Proline and serine-rich protein 1 (Proser1) in Mus musculus

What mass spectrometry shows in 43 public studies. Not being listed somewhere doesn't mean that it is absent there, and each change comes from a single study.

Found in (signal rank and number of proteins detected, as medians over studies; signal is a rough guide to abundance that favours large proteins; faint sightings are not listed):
primary neurons	no. 3500 of 9200 (1 study)
pluripotent stem cells	no. 3400 of 7000 (1 study)
embryonic stem cells	no. 3300 of 6100 (7 studies, 1300 to 3700)
E0771 cells	no. 3500 of 6000 (1 study)
B cells	no. 3900 of 7100 (2 studies, 3300 to 4600)
BV-2 cells	no. 3700 of 6100 (2 studies, 3600 to 3700)
immortalized bone marrow-derived macrophages	no. 3400 of 5100 (1 study)
Th2 cells	no. 4500 of 7200 (1 study)
cytotoxic T cells	no. 4300 of 6600 (1 study)
CD8 T cells	no. 4500 of 6700 (3 studies, 4400 to 4600)
kidney	no. 4500 of 6800 (1 study)
hematopoietic progenitor cells	no. 4500 of 6600 (1 study)
ovary	no. 5100 of 7900 (1 study)
blood progenitor cells	no. 5300 of 8300 (1 study)
embryo head	no. 5100 of 7400 (1 study)
anterior presomitic mesoderm	no. 5200 of 7800 (1 study)
somites	no. 5300 of 7800 (1 study)
posterior presomitic mesoderm	no. 5300 of 7800 (1 study)
thymus	no. 5600 of 8000 (1 study)

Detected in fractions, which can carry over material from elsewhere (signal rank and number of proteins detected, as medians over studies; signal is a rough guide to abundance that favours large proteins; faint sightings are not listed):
embryonic stem cells, nucleus	no. 1900 of 6700 (1 study)

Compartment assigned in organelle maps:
nucleus, non-chromatin	E14TG2a cells

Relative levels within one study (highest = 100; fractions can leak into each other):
fractions of neural stem cells: nucleus 100, whole 69, cytosol 40

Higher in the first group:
activated vs naive, in primary B cells from mouse lymph nodes: 3.6x (n=3)
LPS and IL-4 (24 h) vs naive, in CD19+ B cells sorted from lymph nodes of adult C57BL/6 mice: 2.7x (n=3)
FOXK1 overexpression vs empty vector, non-stimulated, in primary CD4+ T cells from mice transduced with a Foxk1 vector vs primary CD4+ T cells from mice transduced with an empty vector: 1.6x (n=4)
CD3/CD28 activation for 24 h vs non-stimulated, empty vector, in primary CD4+ T cells from mice transduced with an empty vector: 1.6x (n=4)
CD3/CD28 activation for 48 h vs non-stimulated, empty vector, in primary CD4+ T cells from mice transduced with an empty vector: 2.3x (n=4)
CD3/CD28 stimulation for 48 h vs not stimulated, Foxk1 knockout, in CD8+ T cells from wild-type mice: 1.8x (n=4)
2iL to serum/LIF for 7 days vs 2iL, in mouse E14Tg2a embryonic stem cells: quantified only in SL day 7 (n=3)
LPS (24 h) vs untreated, in Kdm5b knockout cells, in immortalized adult-derived mouse microglial (IMG) cells: 1.5x (n=3)
wild-type Citrobacter rodentium infection vs uninfected, in intestinal epithelial cells isolated from the colon of mice: 1.5x (n=2)
32 °C vs 37 °C, both in 350 mOsm/l medium, in quiescent primary lung fibroblasts from mice, grown to confluence in culture: 1.4x (n=2)

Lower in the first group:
Myc knockout vs control, in splenic follicular B cells from mice, sorted and activated in culture with anti-IgM and IL-4 for 24 h: 1.5x (n=3)
anti-CD40 (40 h) vs naive, in B cells purified from lymph nodes of adult C57BL/6 mice: 2.2x (n=3)
anti-CD40 + IL-4 (40 h) vs naive, in B cells purified from lymph nodes of adult C57BL/6 mice: 4.9x (n=3)
anti-IgM (40 h) vs naive, in B cells purified from lymph nodes of adult C57BL/6 mice: 2.3x (n=3)
anti-IgM + anti-CD40 (40 h) vs naive, in B cells purified from lymph nodes of adult C57BL/6 mice: 2.2x (n=3); this study has 2 more such comparisons
Compound 27 Elovl1 inhibitor (5 days) vs vehicle, in cytoplasmic fraction of bone marrow cells from INR leukemic mice co-cultured with bone marrow endothelial cells: 1.6x (n=3)
Usp30 knockout vs wild type, both restimulated with anti-CD3 for 4.5 h, in in vitro activated cytotoxic T lymphocytes from mouse, maintained in IL-2: 1.9x (n=4)
4 weeks vs 1 week of age, in kidney of C57BL/6J mice: 2.8x (n=10)
IgE and IL-4 vs untreated, in cultured primary mouse mast cells: 1.6x (n=4)
IgE, IL-4 and IL-33 vs untreated, in cultured primary mouse mast cells: 1.6x (n=4)
4 weeks vs 1 week of age, in spleen of C57BL/6J mice: 1.7x (n=10)

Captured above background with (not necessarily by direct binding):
APEX2-CDK3 proximity labeling vs control AAV, in biotin-phenol proximity-labeled streptavidin pull-downs from AAV-infected primary mouse cortical neurons: quantified only in APEX2-CDK3 (n=3)
TET1 pull-down from wild-type cells vs Tet1 knockout cells, in anti-TET1 ChIP-MS pull-downs from mouse embryonic stem cells grown in serum plus LIF: quantified only in wild type (n=3)
biotin-labelled p300 proximity pull-down vs no-biotin control, in streptavidin pull-downs from mouse embryonic stem cells expressing a p300 proximity-labelling fusion: quantified only in Plus biotin (n=6)
biotin-labelled p300 proximity pull-down vs no-biotin control, in streptavidin pull-downs from mouse gastruloids expressing a p300 proximity-labelling fusion: 8.3x (n=3)

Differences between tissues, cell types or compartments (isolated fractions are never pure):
nucleus vs cytosol, in mouse neural stem cells: 2.4x higher (n=4)

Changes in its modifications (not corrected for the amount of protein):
S500 phosphorylation (Q5PRE5): 4OHT induction of cRAF-ErT2 (2 h) vs non-induced, both with DMSO, in Erk1-knockout, Erk2-null mouse embryonic stem cells expressing analogue-sensitive Erk2 Q103A and inducible cRAF-ErT2: 1.8x lower (n=3)